## PSA2 – mannose-1-phosphate guanylyltransferase, Candida albicans

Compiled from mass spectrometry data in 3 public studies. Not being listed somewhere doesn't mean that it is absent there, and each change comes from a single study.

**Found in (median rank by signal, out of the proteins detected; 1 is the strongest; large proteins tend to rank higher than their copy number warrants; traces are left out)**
- bone marrow-derived macrophages (Mus musculus with Candida albicans) | rank 1700 of 9300 (1 study)
- cultured cells | rank 1300 of 3800 (2 studies)

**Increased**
- Candida albicans SC5314 cells; Lee medium vs YNB minimal medium: 2.4x (n=4)
- Candida albicans cells; gid5 deletion vs wild type: 1.5x (n=3)
- Candida albicans cells; gid4 deletion vs wild type, before copper stress: 1.7x (n=3)

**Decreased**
- Candida albicans cells; 60 min copper stress vs before copper, wild type: 1.5x (n=2)